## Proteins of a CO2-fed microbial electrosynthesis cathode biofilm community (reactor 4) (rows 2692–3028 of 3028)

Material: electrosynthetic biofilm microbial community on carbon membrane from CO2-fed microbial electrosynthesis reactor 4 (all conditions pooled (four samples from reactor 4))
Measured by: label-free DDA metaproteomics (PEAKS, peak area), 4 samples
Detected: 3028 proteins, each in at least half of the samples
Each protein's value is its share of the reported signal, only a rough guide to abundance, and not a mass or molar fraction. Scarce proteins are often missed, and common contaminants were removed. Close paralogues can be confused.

rank	gene_or_accession	name	abundance (ppm)	detected_in
2692	DKPMEIEH_151634	Superoxide dismutase	1.2	2/4
2693	DKPMEIEH_112999	Urocanate hydratase	1.2	2/4
2694	DKPMEIEH_56835	Gamma-glutamyl phosphate reductase	1.2	2/4
2695	DKPMEIEH_170772	Fatty acid oxidation complex subunit alpha	1.2	2/4
2696	DKPMEIEH_49047	Acryloyl-CoA reductase electron transfer subunit gamma	1.2	2/4
2697	DKPMEIEH_24740	Pyridoxal 5'-phosphate synthase subunit PdxS	1.1	3/4
2698	DKPMEIEH_12150	hypothetical protein	1.1	2/4
2699	DKPMEIEH_170417	Proline--tRNA ligase	1.1	2/4
2700	DKPMEIEH_100863	Ktr system potassium uptake protein A	1.1	3/4
2701	DKPMEIEH_158929	hypothetical protein	1.1	2/4
2702	DKPMEIEH_57771	hypothetical protein	1.1	3/4
2703	DKPMEIEH_49803	Butyryl-CoA:acetate CoA-transferase	1.1	2/4
2704	DKPMEIEH_93410	Osmoregulated proline transporter OpuE	1.1	2/4
2705	DKPMEIEH_127284	High-affinity proline transporter PutP	1.1	2/4
2706	DKPMEIEH_52536	Osmoregulated proline transporter OpuE	1.1	2/4
2707	DKPMEIEH_39311	Signal recognition particle receptor FtsY	1.1	2/4
2708	DKPMEIEH_66558	Protein LemA	1.1	2/4
2709	DKPMEIEH_38039	Aldehyde-alcohol dehydrogenase	1.1	2/4
2710	DKPMEIEH_155471	SusD-like protein P38	1.1	2/4
2711	DKPMEIEH_86842	hypothetical protein	1.1	2/4
2712	DKPMEIEH_122576	Superoxide dismutase	1.1	3/4
2713	DKPMEIEH_13132	Adenylosuccinate lyase	1.1	2/4
2714	DKPMEIEH_111874	hypothetical protein	1.1	2/4
2715	DKPMEIEH_119500	Elongation factor G 2	1.1	2/4
2716	DKPMEIEH_102323	Elongation factor G	1.1	2/4
2717	DKPMEIEH_86689	Bifunctional protein GlmU	1.1	2/4
2718	DKPMEIEH_167203	Malate synthase A	1.1	2/4
2719	DKPMEIEH_161745	hypothetical protein	1.1	2/4
2720	DKPMEIEH_86896	50S ribosomal protein L11	1.1	3/4
2721	DKPMEIEH_45414	Phosphoserine aminotransferase	1	3/4
2722	DKPMEIEH_69976	Pyrophosphate--fructose 6-phosphate 1-phosphotransferase	1	2/4
2723	DKPMEIEH_157462	hypothetical protein	1	2/4
2724	DKPMEIEH_80945	hypothetical protein	1	2/4
2725	DKPMEIEH_168675	putative protein	1	3/4
2726	DKPMEIEH_116712	Enolase	1	2/4
2727	DKPMEIEH_104581	hypothetical protein	1	2/4
2728	DKPMEIEH_171460	Vitamin B12 import ATP-binding protein BtuD	1	2/4
2729	DKPMEIEH_119139	Serine hydroxymethyltransferase 1	1	2/4
2730	DKPMEIEH_93522	Valine--tRNA ligase	1	2/4
2731	DKPMEIEH_98834	hypothetical protein	1	2/4
2732	DKPMEIEH_03281	hypothetical protein	1	2/4
2733	DKPMEIEH_119119	NAD(P)H dehydrogenase (quinone)	1	2/4
2734	DKPMEIEH_109392	Phosphoenolpyruvate carboxykinase	1	2/4
2735	DKPMEIEH_148215	30S ribosomal protein S3	0.99	2/4
2736	DKPMEIEH_170249	30S ribosomal protein S3	0.99	2/4
2737	DKPMEIEH_44817	Pyruvate carboxylase	0.99	3/4
2738	DKPMEIEH_79397	Protein RecA	0.99	2/4
2739	DKPMEIEH_19838	TonB-dependent receptor SusC	0.99	2/4
2740	DKPMEIEH_38155	hypothetical protein	0.98	3/4
2741	DKPMEIEH_127697	hypothetical protein	0.97	2/4
2742	DKPMEIEH_95598	hypothetical protein	0.97	2/4
2743	DKPMEIEH_100608	60 kDa chaperonin	0.97	3/4
2744	DKPMEIEH_68888	60 kDa chaperonin 1	0.96	3/4
2745	DKPMEIEH_170969	Transaldolase	0.96	2/4
2746	DKPMEIEH_173507	5-aminovalerate aminotransferase DavT	0.96	2/4
2747	DKPMEIEH_168726	Chaperone protein DnaK	0.95	2/4
2748	DKPMEIEH_170839	Glycine--tRNA ligase	0.94	2/4
2749	DKPMEIEH_171219	Phenylalanine--tRNA ligase beta subunit	0.94	2/4
2750	DKPMEIEH_77896	ATP-dependent Clp protease ATP-binding subunit ClpX	0.94	2/4
2751	DKPMEIEH_162388	Formate--tetrahydrofolate ligase	0.93	2/4
2752	DKPMEIEH_161791	Rubredoxin-oxygen oxidoreductase	0.93	2/4
2753	DKPMEIEH_170241	putative protein/MSMEI_2713	0.93	2/4
2754	DKPMEIEH_95470	DNA gyrase subunit B	0.93	3/4
2755	DKPMEIEH_164918	hypothetical protein	0.92	2/4
2756	DKPMEIEH_123365	hypothetical protein	0.92	2/4
2757	DKPMEIEH_38205	hypothetical protein	0.92	2/4
2758	DKPMEIEH_94359	50S ribosomal protein L2	0.91	3/4
2759	DKPMEIEH_37935	50S ribosomal protein L10	0.91	2/4
2760	DKPMEIEH_38331	hypothetical protein	0.89	2/4
2761	DKPMEIEH_142226	Putative nickel-responsive regulator	0.89	2/4
2762	DKPMEIEH_18053	Putative nickel-responsive regulator	0.89	2/4
2763	DKPMEIEH_140311	hypothetical protein	0.89	2/4
2764	DKPMEIEH_50760	2 3-dimethylmalate dehydratase small subunit	0.88	2/4
2765	DKPMEIEH_55157	2 3-dimethylmalate dehydratase small subunit	0.88	2/4
2766	DKPMEIEH_152960	Alpha-L-rhamnosidase	0.87	2/4
2767	DKPMEIEH_162300	NADP-reducing hydrogenase subunit HndC	0.87	2/4
2768	DKPMEIEH_04274	Adenylosuccinate synthetase	0.86	2/4
2769	DKPMEIEH_95502	Glycerol kinase	0.86	2/4
2770	DKPMEIEH_85975	hypothetical protein	0.86	2/4
2771	DKPMEIEH_89438	O-acetyl-L-homoserine sulfhydrylase	0.86	2/4
2772	DKPMEIEH_87454	Crotonobetainyl-CoA reductase	0.85	2/4
2773	DKPMEIEH_45520	TonB-dependent receptor SusC	0.85	2/4
2774	DKPMEIEH_98792	Phenylalanine--tRNA ligase beta subunit	0.85	2/4
2775	DKPMEIEH_97598	Methylthioribose kinase	0.84	2/4
2776	DKPMEIEH_36293	Methylthioribose kinase	0.84	2/4
2777	DKPMEIEH_59795	Enolase	0.84	2/4
2778	DKPMEIEH_80663	Leucine-specific-binding protein	0.84	2/4
2779	DKPMEIEH_92950	(R)-phenyllactyl-CoA dehydratase beta subunit	0.82	2/4
2780	DKPMEIEH_06902	TonB-dependent receptor P3	0.81	2/4
2781	DKPMEIEH_37717	hypothetical protein	0.81	2/4
2782	DKPMEIEH_31638	Cold shock protein CspA	0.81	2/4
2783	DKPMEIEH_32573	Elongation factor G 2	0.81	3/4
2784	DKPMEIEH_21034	Hydroxylamine reductase	0.81	2/4
2785	DKPMEIEH_170614	Isoleucine--tRNA ligase	0.8	2/4
2786	DKPMEIEH_24697	Phosphoserine aminotransferase	0.8	2/4
2787	DKPMEIEH_98454	UDP-N-acetylmuramoylalanine--D-glutamate ligase	0.8	2/4
2788	DKPMEIEH_68848	D-allose-binding periplasmic protein	0.8	2/4
2789	DKPMEIEH_171051	Type II secretion system protein F	0.8	2/4
2790	DKPMEIEH_170520	Acetyl-coenzyme A synthetase	0.79	2/4
2791	DKPMEIEH_124747	60 kDa chaperonin	0.79	2/4
2792	DKPMEIEH_49252	Glutamate synthase	0.79	2/4
2793	DKPMEIEH_37063	Valine--tRNA ligase	0.79	2/4
2794	DKPMEIEH_99439	hypothetical protein	0.79	3/4
2795	DKPMEIEH_122226	Phosphoenolpyruvate carboxykinase (ATP)	0.79	2/4
2796	DKPMEIEH_06414	SusD-like protein P38	0.78	2/4
2797	DKPMEIEH_170495	hypothetical protein	0.78	2/4
2798	DKPMEIEH_98022	Adaptive-response sensory-kinase SasA	0.78	2/4
2799	DKPMEIEH_97369	3-dehydroquinate synthase	0.78	2/4
2800	DKPMEIEH_39028	hypothetical protein	0.78	2/4
2801	DKPMEIEH_170375	Pyridoxal 5'-phosphate synthase subunit PdxS	0.78	2/4
2802	DKPMEIEH_25420	Arginine--tRNA ligase	0.76	2/4
2803	DKPMEIEH_137073	N-acetylglucosamine-6-phosphate deacetylase	0.76	2/4
2804	DKPMEIEH_163317	Elongation factor Tu	0.75	3/4
2805	DKPMEIEH_99186	Lactaldehyde reductase	0.75	2/4
2806	DKPMEIEH_14356	hypothetical protein	0.75	2/4
2807	DKPMEIEH_39125	Pyridoxal phosphate homeostasis protein	0.73	2/4
2808	DKPMEIEH_115549	Serine/threonine-protein kinase PknD	0.73	3/4
2809	DKPMEIEH_11397	Transcription termination/antitermination protein NusG	0.71	2/4
2810	DKPMEIEH_171212	Argininosuccinate lyase	0.71	2/4
2811	DKPMEIEH_65913	Phenylalanine--tRNA ligase alpha subunit	0.71	2/4
2812	DKPMEIEH_93823	Phenylalanine--tRNA ligase alpha subunit	0.71	2/4
2813	DKPMEIEH_89273	Aspartate-semialdehyde dehydrogenase	0.71	2/4
2814	DKPMEIEH_36767	Cyclopropane-fatty-acyl-phospholipid synthase	0.7	2/4
2815	DKPMEIEH_142545	hypothetical protein	0.7	2/4
2816	DKPMEIEH_64123	Crotonobetainyl-CoA reductase	0.7	2/4
2817	DKPMEIEH_16587	hypothetical protein	0.69	2/4
2818	DKPMEIEH_118841	Threonine--tRNA ligase	0.68	3/4
2819	DKPMEIEH_49048	Acryloyl-CoA reductase electron transfer subunit beta	0.68	2/4
2820	DKPMEIEH_53699	Acryloyl-CoA reductase electron transfer subunit beta	0.68	2/4
2821	DKPMEIEH_37530	Peptide chain release factor 1	0.68	2/4
2822	DKPMEIEH_168309	Phage shock protein A	0.68	2/4
2823	DKPMEIEH_67977	hypothetical protein	0.67	2/4
2824	DKPMEIEH_42120	Superoxide dismutase	0.67	2/4
2825	DKPMEIEH_57610	O-acetylserine sulfhydrylase	0.66	2/4
2826	DKPMEIEH_94384	50S ribosomal protein L11	0.66	2/4
2827	DKPMEIEH_86845	hypothetical protein	0.66	2/4
2828	DKPMEIEH_142779	DNA protection during starvation protein	0.65	2/4
2829	DKPMEIEH_24888	L-erythro-3 5-diaminohexanoate dehydrogenase	0.65	2/4
2830	DKPMEIEH_36578	Bifunctional ligase/repressor BirA	0.65	2/4
2831	DKPMEIEH_52820	Pyruvate:ferredoxin oxidoreductase	0.65	2/4
2832	DKPMEIEH_159656	SusD-like protein P38	0.65	2/4
2833	DKPMEIEH_95308	Fumarate hydratase class I aerobic	0.65	2/4
2834	DKPMEIEH_19647	Chaperone protein ClpB	0.64	2/4
2835	DKPMEIEH_160366	Outer membrane lipoprotein SlyB	0.64	2/4
2836	DKPMEIEH_29313	50S ribosomal protein L7/L12	0.64	2/4
2837	DKPMEIEH_36415	putative glycine dehydrogenase (decarboxylating) subunit 2	0.63	2/4
2838	DKPMEIEH_86224	Fructose-6-phosphate aldolase 1	0.62	2/4
2839	DKPMEIEH_159655	hypothetical protein	0.62	2/4
2840	DKPMEIEH_84676	50S ribosomal protein L7/L12	0.62	2/4
2841	DKPMEIEH_00928	Small heat shock protein IbpA	0.62	2/4
2842	DKPMEIEH_92826	3-hydroxybutyryl-CoA dehydrogenase	0.61	2/4
2843	DKPMEIEH_94124	Phosphoserine aminotransferase	0.61	2/4
2844	DKPMEIEH_154629	Phosphoserine aminotransferase	0.61	2/4
2845	DKPMEIEH_118654	Anthranilate phosphoribosyltransferase	0.6	2/4
2846	DKPMEIEH_89153	30S ribosomal protein S2	0.59	2/4
2847	DKPMEIEH_157154	Chaperone protein DnaK	0.59	2/4
2848	DKPMEIEH_38330	hypothetical protein	0.59	2/4
2849	DKPMEIEH_108762	hypothetical protein	0.58	2/4
2850	DKPMEIEH_87167	Dihydropteroate synthase	0.57	2/4
2851	DKPMEIEH_175082	Elongation factor Ts	0.57	2/4
2852	DKPMEIEH_38605	hypothetical protein	0.56	2/4
2853	DKPMEIEH_94999	hypothetical protein	0.56	2/4
2854	DKPMEIEH_01747	hypothetical protein	0.56	2/4
2855	DKPMEIEH_160706	Superoxide dismutase	0.55	2/4
2856	DKPMEIEH_161792	Crotonobetainyl-CoA reductase	0.54	2/4
2857	DKPMEIEH_35871	Na(+)-translocating NADH-quinone reductase subunit F	0.53	2/4
2858	DKPMEIEH_171029	Carbamoyl-phosphate synthase small chain	0.53	2/4
2859	DKPMEIEH_98360	hypothetical protein	0.52	2/4
2860	DKPMEIEH_94862	Quinone oxidoreductase 2	0.52	2/4
2861	DKPMEIEH_112575	TonB-dependent receptor P3	0.51	2/4
2862	DKPMEIEH_09938	Glutamine synthetase	0.51	2/4
2863	DKPMEIEH_32255	O-acetylserine sulfhydrylase	0.5	2/4
2864	DKPMEIEH_36974	UDP-N-acetyl-D-glucosamine 6-dehydrogenase	0.49	2/4
2865	DKPMEIEH_63636	hypothetical protein	0.49	2/4
2866	DKPMEIEH_98094	Signal recognition particle receptor FtsY	0.49	2/4
2867	DKPMEIEH_37419	hypothetical protein	0.49	2/4
2868	DKPMEIEH_27984	hypothetical protein	0.48	2/4
2869	DKPMEIEH_162348	Glycine/sarcosine/betaine reductase complex component C subunit beta	0.48	2/4
2870	DKPMEIEH_120563	hypothetical protein	0.47	2/4
2871	DKPMEIEH_175867	Single-stranded DNA-binding protein	0.47	2/4
2872	DKPMEIEH_161771	Polyribonucleotide nucleotidyltransferase	0.46	2/4
2873	DKPMEIEH_106486	Citrate synthase 1	0.46	2/4
2874	DKPMEIEH_93885	Acetolactate synthase large subunit IlvB1	0.46	2/4
2875	DKPMEIEH_72764	Phosphate-binding protein PstS 1	0.46	2/4
2876	DKPMEIEH_86057	Oxidoreductase UcpA	0.46	2/4
2877	DKPMEIEH_38682	hypothetical protein	0.45	2/4
2878	DKPMEIEH_31452	Serine hydroxymethyltransferase	0.45	2/4
2879	DKPMEIEH_36320	hypothetical protein	0.44	2/4
2880	DKPMEIEH_22061	TonB-dependent receptor P26	0.44	2/4
2881	DKPMEIEH_170347	Inosine-5'-monophosphate dehydrogenase	0.44	2/4
2882	DKPMEIEH_35941	hypothetical protein	0.44	2/4
2883	DKPMEIEH_148477	Lactoylglutathione lyase	0.43	2/4
2884	DKPMEIEH_104175	2-oxoglutarate oxidoreductase subunit KorA	0.43	2/4
2885	DKPMEIEH_97629	DNA polymerase I	0.43	2/4
2886	DKPMEIEH_173799	Succinate-semialdehyde dehydrogenase	0.43	2/4
2887	DKPMEIEH_02763	Fumarate hydratase class II	0.42	2/4
2888	DKPMEIEH_176407	Glutamyl-tRNA(Gln) amidotransferase subunit A	0.41	2/4
2889	DKPMEIEH_148467	Acyl-CoA dehydrogenase short-chain specific	0.41	2/4
2890	DKPMEIEH_143868	Phosphoserine aminotransferase	0.41	2/4
2891	DKPMEIEH_44995	NADH dehydrogenase-like protein	0.4	2/4
2892	DKPMEIEH_67127	hypothetical protein	0.4	2/4
2893	DKPMEIEH_25431	Threonine--tRNA ligase 2	0.39	2/4
2894	DKPMEIEH_137106	hypothetical protein	0.39	2/4
2895	DKPMEIEH_164095	Ornithine carbamoyltransferase	0.39	2/4
2896	DKPMEIEH_126433	PqqA peptide cyclase	0.39	2/4
2897	DKPMEIEH_36625	hypothetical protein	0.38	2/4
2898	DKPMEIEH_36142	Putative xanthine dehydrogenase molybdenum-binding subunit XdhA	0.38	2/4
2899	DKPMEIEH_14238	Multiple sugar-binding protein	0.38	2/4
2900	DKPMEIEH_66846	hypothetical protein	0.37	2/4
2901	DKPMEIEH_37690	Transcriptional regulatory protein SrrA	0.37	2/4
2902	DKPMEIEH_35876	Purine nucleoside phosphorylase 1	0.37	2/4
2903	DKPMEIEH_101474	DNA-binding protein HU	0.37	2/4
2904	DKPMEIEH_62948	DNA-binding protein HU	0.37	2/4
2905	DKPMEIEH_85286	Pyruvate carboxylase	0.37	2/4
2906	DKPMEIEH_136403	Phosphoglycerate kinase	0.35	2/4
2907	DKPMEIEH_161928	(R)-phenyllactyl-CoA dehydratase beta subunit	0.35	2/4
2908	DKPMEIEH_06366	Pyruvate:ferredoxin oxidoreductase	0.34	2/4
2909	DKPMEIEH_90542	Histidinol-phosphate aminotransferase	0.34	2/4
2910	DKPMEIEH_172443	Fructose-bisphosphate aldolase class 1	0.33	2/4
2911	DKPMEIEH_170351	GMP synthase [glutamine-hydrolyzing]	0.33	2/4
2912	DKPMEIEH_42502	Elongation factor Tu	0.33	2/4
2913	DKPMEIEH_140893	Cysteine synthase	0.33	2/4
2914	DKPMEIEH_171079	Threonine--tRNA ligase	0.32	2/4
2915	DKPMEIEH_39151	hypothetical protein	0.32	2/4
2916	DKPMEIEH_10215	hypothetical protein	0.32	2/4
2917	DKPMEIEH_38667	Citrate (Re)-synthase	0.32	3/4
2918	DKPMEIEH_144578	putative cytosol aminopeptidase	0.31	2/4
2919	DKPMEIEH_85314	Adenylosuccinate synthetase	0.31	2/4
2920	DKPMEIEH_104098	Glutamine synthetase	0.3	2/4
2921	DKPMEIEH_89414	hypothetical protein	0.3	2/4
2922	DKPMEIEH_171237	2 3 4 5-tetrahydropyridine-2 6-dicarboxylate N-succinyltransferase	0.3	2/4
2923	DKPMEIEH_37287	Arsenite methyltransferase	0.3	2/4
2924	DKPMEIEH_122967	hypothetical protein	0.29	2/4
2925	DKPMEIEH_142999	Glyceraldehyde-3-phosphate dehydrogenase A	0.29	2/4
2926	DKPMEIEH_139997	putative protein	0.29	3/4
2927	DKPMEIEH_80001	Serine hydroxymethyltransferase	0.29	2/4
2928	DKPMEIEH_36821	hypothetical protein	0.28	2/4
2929	DKPMEIEH_67119	hypothetical protein	0.28	2/4
2930	DKPMEIEH_172193	O-acetyl-L-homoserine sulfhydrylase 1	0.28	2/4
2931	DKPMEIEH_170240	Ferrochelatase	0.28	2/4
2932	DKPMEIEH_52459	Glyceraldehyde-3-phosphate dehydrogenase A	0.27	2/4
2933	DKPMEIEH_142655	Alkyl hydroperoxide reductase C	0.26	2/4
2934	DKPMEIEH_142648	Alkyl hydroperoxide reductase C	0.26	2/4
2935	DKPMEIEH_19390	Alkyl hydroperoxide reductase C	0.26	2/4
2936	DKPMEIEH_89810	DNA-directed RNA polymerase subunit beta	0.26	3/4
2937	DKPMEIEH_104550	hypothetical protein	0.26	2/4
2938	DKPMEIEH_119344	hypothetical protein	0.26	2/4
2939	DKPMEIEH_24969	Transaldolase	0.26	3/4
2940	DKPMEIEH_86099	hypothetical protein	0.25	2/4
2941	DKPMEIEH_125466	O-acetylserine sulfhydrylase	0.25	2/4
2942	DKPMEIEH_58997	Aldehyde dehydrogenase	0.25	2/4
2943	DKPMEIEH_65641	Protein/nucleic acid deglycase 3	0.25	2/4
2944	DKPMEIEH_115229	Dipeptidyl carboxypeptidase	0.25	2/4
2945	DKPMEIEH_55432	Chaperone protein DnaK	0.24	2/4
2946	DKPMEIEH_141474	hypothetical protein	0.23	2/4
2947	DKPMEIEH_93204	hypothetical protein	0.23	2/4
2948	DKPMEIEH_119014	Arginine biosynthesis bifunctional protein ArgJ	0.23	2/4
2949	DKPMEIEH_148310	Phosphoenolpyruvate carboxykinase	0.22	2/4
2950	DKPMEIEH_159109	ATP synthase subunit beta sodium ion specific	0.22	2/4
2951	DKPMEIEH_18731	Alkyl hydroperoxide reductase C	0.22	2/4
2952	DKPMEIEH_92742	Hydroxylamine reductase	0.22	2/4
2953	DKPMEIEH_171114	Phospho-2-dehydro-3-deoxyheptonate aldolase	0.21	2/4
2954	DKPMEIEH_15683	NADP-specific glutamate dehydrogenase	0.2	2/4
2955	DKPMEIEH_61706	hypothetical protein	0.2	2/4
2956	DKPMEIEH_171099	UDP-N-acetylmuramate--L-alanine ligase	0.2	2/4
2957	DKPMEIEH_170192	putative cold shock protein A	0.2	2/4
2958	DKPMEIEH_06361	Phosphoglycerate kinase	0.19	2/4
2959	DKPMEIEH_99579	Phospho-2-dehydro-3-deoxyheptonate aldolase	0.19	2/4
2960	DKPMEIEH_11388	DNA-directed RNA polymerase subunit beta'	0.19	2/4
2961	DKPMEIEH_163353	Long-chain fatty acid transport protein	0.19	2/4
2962	DKPMEIEH_140984	NAD(P) transhydrogenase subunit beta	0.18	2/4
2963	DKPMEIEH_145724	hypothetical protein	0.18	2/4
2964	DKPMEIEH_87463	Acetylornithine/succinyldiaminopimelate aminotransferase	0.18	2/4
2965	DKPMEIEH_81863	Glycine cleavage system H protein	0.18	2/4
2966	DKPMEIEH_02697	hypothetical protein	0.18	3/4
2967	DKPMEIEH_45230	Propanediol utilization protein PduA	0.18	2/4
2968	DKPMEIEH_76840	hypothetical protein	0.17	2/4
2969	DKPMEIEH_83114	hypothetical protein	0.17	2/4
2970	DKPMEIEH_99401	Glycerol dehydrogenase	0.17	2/4
2971	DKPMEIEH_162943	Acyl-CoA dehydrogenase	0.17	2/4
2972	DKPMEIEH_67317	GTP 3' 8-cyclase	0.17	2/4
2973	DKPMEIEH_98623	hypothetical protein	0.16	2/4
2974	DKPMEIEH_108574	hypothetical protein	0.16	2/4
2975	DKPMEIEH_37829	DNA gyrase subunit B	0.15	2/4
2976	DKPMEIEH_175081	30S ribosomal protein S2	0.15	2/4
2977	DKPMEIEH_20356	Glycerol kinase	0.15	2/4
2978	DKPMEIEH_86281	UDP-glucose 6-dehydrogenase	0.15	2/4
2979	DKPMEIEH_27968	Glycine cleavage system H protein	0.15	2/4
2980	DKPMEIEH_112923	Caffeyl-CoA reductase-Etf complex subunit CarD	0.15	2/4
2981	DKPMEIEH_59180	60 kDa chaperonin	0.15	2/4
2982	DKPMEIEH_171629	DNA topoisomerase 1	0.15	2/4
2983	DKPMEIEH_148195	DNA-directed RNA polymerase subunit alpha	0.14	2/4
2984	DKPMEIEH_22144	hypothetical protein	0.14	2/4
2985	DKPMEIEH_03583	Fumarate hydratase class II	0.14	2/4
2986	DKPMEIEH_92945	Proline racemase	0.14	2/4
2987	DKPMEIEH_95548	Proline iminopeptidase	0.14	2/4
2988	DKPMEIEH_176712	Elongation factor Tu	0.13	2/4
2989	DKPMEIEH_148275	ATP-dependent zinc metalloprotease FtsH	0.13	2/4
2990	DKPMEIEH_93892	Branched-chain-amino-acid aminotransferase	0.13	2/4
2991	DKPMEIEH_142266	hypothetical protein	0.13	2/4
2992	DKPMEIEH_37628	Putative peptidyl-prolyl cis-trans isomerase	0.12	2/4
2993	DKPMEIEH_91764	Elongation factor Tu	0.12	2/4
2994	DKPMEIEH_97925	tRNA-specific 2-thiouridylase MnmA	0.12	2/4
2995	DKPMEIEH_109111	Polyphosphate kinase	0.11	2/4
2996	DKPMEIEH_148469	Short-chain-enoyl-CoA hydratase	0.11	2/4
2997	DKPMEIEH_118800	hypothetical protein	0.1	2/4
2998	DKPMEIEH_37664	Transcription elongation factor GreA	0.1	2/4
2999	DKPMEIEH_155459	putative N-acetyl-LL-diaminopimelate aminotransferase	0.1	2/4
3000	DKPMEIEH_104594	Pyrophosphate--fructose 6-phosphate 1-phosphotransferase	0.097	2/4
3001	DKPMEIEH_121605	hypothetical protein	0.093	2/4
3002	DKPMEIEH_37505	Cell shape-determining protein Mbl	0.093	2/4
3003	DKPMEIEH_96129	putative M18 family aminopeptidase 2	0.08	2/4
3004	DKPMEIEH_39396	hypothetical protein	0.079	2/4
3005	DKPMEIEH_143620	60 kDa chaperonin	0.078	2/4
3006	DKPMEIEH_171579	Phosphoserine aminotransferase	0.077	2/4
3007	DKPMEIEH_36212	Carnitine transport ATP-binding protein OpuCA	0.076	2/4
3008	DKPMEIEH_96980	hypothetical protein	0.075	2/4
3009	DKPMEIEH_86599	hypothetical protein	0.075	2/4
3010	DKPMEIEH_96876	hypothetical protein	0.075	2/4
3011	DKPMEIEH_84675	DNA-directed RNA polymerase subunit beta	0.071	2/4
3012	DKPMEIEH_155394	Formate--tetrahydrofolate ligase	0.066	2/4
3013	DKPMEIEH_82611	Methionine--tRNA ligase	0.056	2/4
3014	DKPMEIEH_33459	Pyruvate carboxylase	0.055	2/4
3015	DKPMEIEH_13117	Putative phenylalanine aminotransferase	0.053	2/4
3016	DKPMEIEH_02909	DNA-directed RNA polymerase subunit beta	0.053	2/4
3017	DKPMEIEH_04577	Fructose-bisphosphate aldolase	0.05	2/4
3018	DKPMEIEH_35895	Cysteine--tRNA ligase	0.05	2/4
3019	DKPMEIEH_78466	Succinyl-CoA:coenzyme A transferase	0.046	2/4
3020	DKPMEIEH_38033	4-hydroxybutyryl-CoA dehydratase/vinylacetyl-CoA-Delta-isomerase	0.04	2/4
3021	DKPMEIEH_130396	ATP synthase subunit beta	0.037	2/4
3022	DKPMEIEH_82710	Putative K(+)-stimulated pyrophosphate-energized sodium pump	0.034	2/4
3023	DKPMEIEH_74040	Putative K(+)-stimulated pyrophosphate-energized sodium pump	0.034	2/4
3024	DKPMEIEH_38549	hypothetical protein	0.03	2/4
3025	DKPMEIEH_53867	hypothetical protein	0.027	2/4
3026	DKPMEIEH_49753	ATP-dependent Clp protease ATP-binding subunit ClpX	0.026	2/4
3027	DKPMEIEH_89998	Glutaconate CoA-transferase subunit B	0.024	2/4
3028	DKPMEIEH_121739	L-fucose isomerase	0.015	2/4